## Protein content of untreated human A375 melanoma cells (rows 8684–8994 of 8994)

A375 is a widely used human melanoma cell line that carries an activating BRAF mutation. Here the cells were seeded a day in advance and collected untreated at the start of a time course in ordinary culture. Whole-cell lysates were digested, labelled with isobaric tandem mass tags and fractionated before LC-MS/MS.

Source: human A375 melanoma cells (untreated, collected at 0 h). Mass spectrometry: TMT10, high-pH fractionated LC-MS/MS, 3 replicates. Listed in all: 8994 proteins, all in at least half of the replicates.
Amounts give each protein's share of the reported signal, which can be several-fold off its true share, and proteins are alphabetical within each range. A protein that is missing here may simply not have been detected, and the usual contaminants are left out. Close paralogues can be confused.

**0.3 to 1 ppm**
• ABHD18 (Protein ABHD18)
• ADGRE2 (Adhesion G protein-coupled receptor E2)
• ADGRL1 (Adhesion G protein-coupled receptor L1)
• ADGRL2 (Adhesion G protein-coupled receptor L2)
• AGPAT4 (1-acyl-sn-glycerol-3-phosphate acyltransferase delta)
• AKAP7 (A-kinase anchor protein 7 isoform gamma)
• AKIP1 (A-kinase-interacting protein 1)
• ALS2CL (ALS2 C-terminal-like protein)
• ANKEF1 (Ankyrin repeat and EF-hand domain-containing protein 1)
• ANO8 (Anoctamin-8)
• ARHGAP42 (Rho GTPase-activating protein 42)
• ARHGEF4 (Rho guanine nucleotide exchange factor 4)
• ARID3A (AT-rich interactive domain-containing protein 3A)
• ARMC7 (Armadillo repeat-containing protein 7)
• ARSA (Arylsulfatase A)
• ASB13 (Ankyrin repeat and SOCS box protein 13)
• ASPHD2 (Aspartate beta-hydroxylase domain-containing protein 2)
• ATP8B2 (Phospholipid-transporting ATPase ID)
• ATXN1 (Ataxin-1)
• BGN (Biglycan)
• BSPRY (B box and SPRY domain-containing protein)
• C3orf33 (Protein C3orf33)
• C6orf120 (UPF0669 protein C6orf120)
• C6orf132 (Uncharacterized protein C6orf132)
• CAMK1D (Calcium/calmodulin-dependent protein kinase type 1D)
• CBY1 (Protein chibby homolog 1)
• CCSAP (Centriole, cilia and spindle-associated protein)
• CEP104 (Centrosomal protein of 104 kDa)
• CEP295 (Centrosomal protein of 295 kDa)
• CEP68 (Centrosomal protein of 68 kDa)
• CERK (Ceramide kinase)
• CHCHD5 (Coiled-coil-helix-coiled-coil-helix domain-containing protein 5)
• CHIC2 (Cysteine-rich hydrophobic domain-containing protein 2)
• CLDN3 (Claudin-3)
• CRYBG2 (Beta/gamma crystallin domain-containing protein 2)
• CYB5D2 (Neuferricin)
• DDIT4 (DNA damage-inducible transcript 4 protein)
• DET1 (DET1 homolog)
• DGCR2 (Integral membrane protein DGCR2/IDD)
• DNAJB9 (DnaJ homolog subfamily B member 9)
• DONSON (Protein downstream neighbor of Son)
• EEPD1 (Endonuclease/exonuclease/phosphatase family domain-containing protein 1)
• EGR1 (Early growth response protein 1)
• EID2 (EP300-interacting inhibitor of differentiation 2)
• ELF3 (ETS-related transcription factor Elf-3)
• EPC1 (Enhancer of polycomb homolog 1)
• ETNK2 (Ethanolamine kinase 2)
• EVI5L (EVI5-like protein)
• FAM171A2 (Protein FAM171A2)
• FAM3A (Protein FAM3A)
• FAM53C (Protein FAM53C)
• FBXL8 (F-box/LRR-repeat protein 8)
• FGF1 (Fibroblast growth factor 1)
• FGGY (FGGY carbohydrate kinase domain-containing protein)
• FHIP1A (FHF complex subunit HOOK-interacting protein 1A)
• FLI1 (Friend leukemia integration 1 transcription factor)
• FOSL2 (Fos-related antigen 2)
• FOXC2 (Forkhead box protein C2)
• GAB1 (GRB2-associated-binding protein 1)
• GAS8 (Dynein regulatory complex subunit 4)
• GCHFR (GTP cyclohydrolase 1 feedback regulatory protein)
• GCNT1 (Beta-1,3-galactosyl-O-glycosyl-glycoprotein beta-1,6-N-acetylglucosaminyltransferase)
• GGACT (Gamma-glutamylaminecyclotransferase)
• GJB1 (Gap junction beta-1 protein)
• GJB2 (Gap junction beta-2 protein)
• GJC1 (Gap junction gamma-1 protein)
• GLI4 (Zinc finger protein GLI4)
• GLIS3 (Zinc finger protein GLIS3)
• GMCL1 (Germ cell-less protein-like 1)
• GOLGA7B (Golgin subfamily A member 7B)
• GON7 (EKC/KEOPS complex subunit GON7)
• GPAT2 (Glycerol-3-phosphate acyltransferase 2, mitochondrial)
• GRAMD2B (GRAM domain-containing protein 2B)
• GRTP1 (Growth hormone-regulated TBC protein 1)
• HAGHL (Hydroxyacylglutathione hydrolase-like protein)
• HAPSTR1 (HUWE1-associated protein modifying stress responses 1)
• HDAC10 (Polyamine deacetylase HDAC10)
• HELQ (Helicase POLQ-like)
• HES1 (Transcription factor HES-1)
• HIVEP2 (Transcription factor HIVEP2)
• HOXA10 (Homeobox protein Hox-A10)
• HOXA5/HOXB5 (Homeobox protein Hox-A5)
• HOXB13 (Homeobox protein Hox-B13)
• HOXB9 (Homeobox protein Hox-B9)
• HOXC9 (Homeobox protein Hox-C9)
• HPS4 (BLOC-3 complex member HPS4)
• IER5 (Immediate early response gene 5 protein)
• IFT43 (Intraflagellar transport protein 43 homolog)
• IL10RB (Interleukin-10 receptor subunit beta)
• IRAK2 (Interleukin-1 receptor-associated kinase-like 2)
• IRF5 (Interferon regulatory factor 5)
• ITM2B (Integral membrane protein 2B)
• ITPKA (Inositol-trisphosphate 3-kinase A)
• KCNK1 (Potassium channel subfamily K member 1)
• KCTD1 (BTB/POZ domain-containing protein KCTD1)
• KCTD17 (BTB/POZ domain-containing protein KCTD17)
• KIAA0232 (Uncharacterized protein KIAA0232)
• KIAA1549L (UPF0606 protein KIAA1549L)
• KIZ (Centrosomal protein kizuna)
• KLF12 (Krueppel-like factor 12)
• KLHL15 (Kelch-like protein 15)
• LIN52 (Protein lin-52 homolog)
• LNX2 (Ligand of Numb protein X 2)
• LPL (Lipoprotein lipase)
• LRRC58 (Leucine-rich repeat-containing protein 58)
• LSAMP (Limbic system-associated membrane protein)
• MANEAL (Glycoprotein endo-alpha-1,2-mannosidase-like protein)
• MAP3K21 (Mitogen-activated protein kinase kinase kinase 21)
• MCM9 (DNA helicase MCM9)
• MEGF9 (Multiple epidermal growth factor-like domains protein 9)
• METTL25 (Probable methyltransferase-like protein 25)
• MEX3B (RNA-binding protein MEX3B)
• MFSD14A (Hippocampus abundant transcript 1 protein)
• MR1 (Major histocompatibility complex class I-related protein 1)
• MSLN (Mesothelin)
• MTRFR (Mitochondrial translation release factor in rescue)
• MYPOP (Myb-related transcription factor, partner of profilin)
• MYRF (Myelin regulatory factor)
• NHLRC3 (NHL repeat-containing protein 3)
• NLGN2 (Neuroligin-2)
• NMU (Neuromedin-U)
• NR2F1 (COUP transcription factor 1)
• NTM (Neurotrimin)
• NXF2/NXF5 (Nuclear RNA export factor 2)
• ODAD4 (Outer dynein arm-docking complex subunit 4)
• PCDH7 (Protocadherin-7)
• PCDHA6/PCDHA5/PCDHA7/… (Protocadherin alpha-6)
• PDE3B (cGMP-inhibited 3',5'-cyclic phosphodiesterase 3B)
• PDE4A (3',5'-cyclic-AMP phosphodiesterase 4A)
• PGGHG (Protein-glucosylgalactosylhydroxylysine glucosidase)
• PIP5K1C (Phosphatidylinositol 4-phosphate 5-kinase type-1 gamma)
• PITX1/PITX2 (Pituitary homeobox 1)
• PJA1 (E3 ubiquitin-protein ligase Praja-1)
• PLD6 (Mitochondrial cardiolipin hydrolase)
• PLEKHA4 (Pleckstrin homology domain-containing family A member 4)
• PLEKHH2 (Pleckstrin homology domain-containing family H member 2)
• PPARD (Peroxisome proliferator-activated receptor delta)
• PPDPF (Pancreatic progenitor cell differentiation and proliferation factor)
• PRKCH (Protein kinase C eta type)
• PROS1 (Vitamin K-dependent protein S)
• PWWP2B (PWWP domain-containing protein 2B)
• RAD51D (DNA repair protein RAD51 homolog 4)
• RELT (Tumor necrosis factor receptor superfamily member 19L)
• RGPD8 (RANBP2-like and GRIP domain-containing protein 8)
• RGS12 (Regulator of G-protein signaling 12)
• RHBDD1 (Rhomboid-related protein 4)
• RNF170 (E3 ubiquitin-protein ligase RNF170)
• RPUSD1 (RNA pseudouridylate synthase domain-containing protein 1)
• RTL1 (Retrotransposon-like protein 1)
• RUNX2 (Runt-related transcription factor 2)
• SAMD12 (Sterile alpha motif domain-containing protein 12)
• SARG (Specifically androgen-regulated gene protein)
• SART3
• SAT2 (Thialysine N-epsilon-acetyltransferase)
• SCARA3 (Scavenger receptor class A member 3)
• SEMA6B (Semaphorin-6B)
• SERAC1 (Protein SERAC1)
• SERINC5 (Serine incorporator 5)
• SERPINI1 (Neuroserpin)
• SESN1 (Sestrin-1)
• SH3BP2 (SH3 domain-binding protein 2)
• SH3RF3 (E3 ubiquitin-protein ligase SH3RF3)
• SH3TC2 (SH3 domain and tetratricopeptide repeat-containing protein 2)
• SHANK2 (SH3 and multiple ankyrin repeat domains protein 2)
• SLC18B1 (MFS-type transporter SLC18B1)
• SLC19A2 (Thiamine transporter 1)
• SLC25A21 (Mitochondrial 2-oxodicarboxylate carrier)
• SLC25A38 (Mitochondrial glycine transporter)
• SPSB3 (SPRY domain-containing SOCS box protein 3)
• STARD10 (START domain-containing protein 10)
• STARD4 (StAR-related lipid transfer protein 4)
• STC2 (Stanniocalcin-2)
• STK32B (Serine/threonine-protein kinase 32B)
• SWSAP1 (ATPase SWSAP1)
• SYT7 (Synaptotagmin-7)
• TBC1D16 (TBC1 domain family member 16)
• TEC (Tyrosine-protein kinase Tec)
• TENT5A (Terminal nucleotidyltransferase 5A)
• TET3 (Methylcytosine dioxygenase TET3)
• TFAP2A (Transcription factor AP-2-alpha)
• TIGD5 (Tigger transposable element-derived protein 5)
• TMC6 (Transmembrane channel-like protein 6)
• TMEM104 (Transmembrane protein 104)
• TMEM183A/TMEM183BP (Transmembrane protein 183A)
• TMEM98 (Transmembrane protein 98)
• TNFRSF19 (Tumor necrosis factor receptor superfamily member 19)
• TNFRSF6B (Tumor necrosis factor receptor superfamily member 6B)
• TPK1 (Thiamine pyrophosphokinase 1)
• TPRA1 (Transmembrane protein adipocyte-associated 1)
• UFSP1 (Ufm1-specific protease 1)
• VWA5A (von Willebrand factor A domain-containing protein 5A)
• WDR5B (WD repeat-containing protein 5B)
• WNT5B (Protein Wnt-5b)
• YAF2 (YY1-associated factor 2)
• YDJC (Carbohydrate deacetylase)
• ZBTB44 (Zinc finger and BTB domain-containing protein 44)
• ZC3H12A (Endoribonuclease ZC3H12A)
• ZC4H2 (Zinc finger C4H2 domain-containing protein)
• ZDHHC2 (Palmitoyltransferase ZDHHC2)
• ZDHHC8 (Palmitoyltransferase ZDHHC8)
• ZMYND19 (Zinc finger MYND domain-containing protein 19)
• ZNF101 (Zinc finger protein 101)
• ZNF12 (Zinc finger protein 12)
• ZNF142 (Zinc finger protein 142)
• ZNF184 (Zinc finger protein 184)
• ZNF302 (Zinc finger protein 302)
• ZNF417 (Zinc finger protein 417)
• ZNF440/ZNF69/ZNF700 (Zinc finger protein 440)
• ZNF483 (Zinc finger protein 483)
• ZNF518A (Zinc finger protein 518A)
• ZNF544 (Zinc finger protein 544)
• ZNF627 (Zinc finger protein 627)
• ZNF799/ZNF443 (Zinc finger protein 799)
• ZNRF1 (E3 ubiquitin-protein ligase ZNRF1)
• ZSWIM6 (Zinc finger SWIM domain-containing protein 6)

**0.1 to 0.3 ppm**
• A0A0B4J2E5
• ADAMTS1 (A disintegrin and metalloproteinase with thrombospondin motifs 1)
• ADCK1 (AarF domain-containing protein kinase 1)
• ADSS1 (Adenylosuccinate synthetase isozyme 1)
• ALPK1 (Alpha-protein kinase 1)
• ARHGEF10L (Rho guanine nucleotide exchange factor 10-like protein)
• ARSK (Arylsulfatase K)
• ASB8 (Ankyrin repeat and SOCS box protein 8)
• BTBD3 (BTB/POZ domain-containing protein 3)
• C2orf42 (Uncharacterized protein C2orf42)
• CAPRIN2 (Caprin-2)
• CBARP (Voltage-dependent calcium channel beta subunit-associated regulatory protein)
• CCND3 (G1/S-specific cyclin-D3)
• CEP170P1 (Cep170-like protein)
• CERS6 (Ceramide synthase 6)
• CES2 (Cocaine esterase)
• CGRRF1 (Cell growth regulator with RING finger domain protein 1)
• CHRNA5 (Neuronal acetylcholine receptor subunit alpha-5)
• CLDN12 (Claudin-12)
• CNK3/IPCEF1/CNKSR3/CNKSR2 (CNK3/IPCEF1 fusion protein)
• CYP27B1 (25-hydroxyvitamin D-1 alpha hydroxylase, mitochondrial)
• DAZAP2 (DAZ-associated protein 2)
• DCAF5 (DDB1- and CUL4-associated factor 5)
• DENND1B (DENN domain-containing protein 1B)
• DENND2D (DENN domain-containing protein 2D)
• DENND3 (DENN domain-containing protein 3)
• DPYSL4 (Dihydropyrimidinase-related protein 4)
• ELAPOR2 (Endosome/lysosome-associated apoptosis and autophagy regulator family member 2)
• ENDOV (Endonuclease V)
• FAM110C (Protein FAM110C)
• FAM174A (Membrane protein FAM174A)
• FBXO44 (F-box only protein 44)
• FSD1L (FSD1-like protein)
• FSTL3 (Follistatin-related protein 3)
• GAB2 (GRB2-associated-binding protein 2)
• GGT2P/GGT3P/GGT1 (Inactive glutathione hydrolase 2)
• HINFP (Histone H4 transcription factor)
• HIVEP3 (Transcription factor HIVEP3)
• HYCC2 (Hyccin 2)
• IER2 (Immediate early response gene 2 protein)
• IFFO2 (Intermediate filament family orphan 2)
• LONRF2 (LON peptidase N-terminal domain and RING finger protein 2)
• MARK4 (MAP/microtubule affinity-regulating kinase 4)
• MIIP (Migration and invasion-inhibitory protein)
• MKNK2 (MAP kinase-interacting serine/threonine-protein kinase 2)
• MPND (MPN domain-containing protein)
• ODAD2 (Outer dynein arm-docking complex subunit 2)
• OPHN1 (Oligophrenin-1)
• PACRGL (PACRG-like protein)
• PAGR1 (PAXIP1-associated glutamate-rich protein 1)
• PAQR3 (Progestin and adipoQ receptor family member 3)
• PBLD (Phenazine biosynthesis-like domain-containing protein)
• PELI1 (E3 ubiquitin-protein ligase pellino homolog 1)
• PLEKHG1 (Pleckstrin homology domain-containing family G member 1)
• PLEKHG5 (Pleckstrin homology domain-containing family G member 5)
• PLXNA3 (Plexin-A3)
• POLH (DNA polymerase eta)
• PRRG1 (Transmembrane gamma-carboxyglutamic acid protein 1)
• PRSS12 (Neurotrypsin)
• RASSF2 (Ras association domain-containing protein 2)
• RUBCN (Run domain Beclin-1-interacting and cysteine-rich domain-containing protein)
• SBNO2 (Protein strawberry notch homolog 2)
• SKAP2 (Src kinase-associated phosphoprotein 2)
• SLC22A5 (Organic cation/carnitine transporter 2)
• SMOX (Spermine oxidase)
• SMURF1 (E3 ubiquitin-protein ligase SMURF1)
• TACSTD2 (Tumor-associated calcium signal transducer 2)
• TMEM106C (Transmembrane protein 106C)
• TMEM129 (E3 ubiquitin-protein ligase TM129)
• TMEM134 (Transmembrane protein 134)
• TMEM184B (Transmembrane protein 184B)
• TMEM39B (Transmembrane protein 39B)
• TRAK1 (Trafficking kinesin-binding protein 1)
• TRIB3 (Tribbles homolog 3)
• ULK1 (Serine/threonine-protein kinase ULK1)
• USP27X (Ubiquitin carboxyl-terminal hydrolase 27)
• UST (Uronyl 2-sulfotransferase)
• VCPKMT (Protein N-lysine methyltransferase METTL21D)
• VWA1 (von Willebrand factor A domain-containing protein 1)
• XK (Endoplasmic reticulum membrane adapter protein XK)
• XRCC2 (DNA repair protein XRCC2)
• ZFYVE28 (Lateral signaling target protein 2 homolog)
• ZNF239 (Zinc finger protein 239)
• ZNF460 (Zinc finger protein 460)
• ZSCAN29 (Zinc finger and SCAN domain-containing protein 29)

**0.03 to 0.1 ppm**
• BICRAL (BRD4-interacting chromatin-remodeling complex-associated protein-like)
• CEP72 (Centrosomal protein of 72 kDa)
• NAIF1 (Nuclear apoptosis-inducing factor 1)
• NRSN2 (Neurensin-2)
• PLEKHM3 (Pleckstrin homology domain-containing family M member 3)
• PRKX (cAMP-dependent protein kinase catalytic subunit PRKX)
• REXO5 (RNA exonuclease 5)
• TFCP2L1 (Transcription factor CP2-like protein 1)
• TMOD1 (Tropomodulin-1)
• TNFRSF10D (Tumor necrosis factor receptor superfamily member 10D)
• UNC5B (Netrin receptor UNC5B)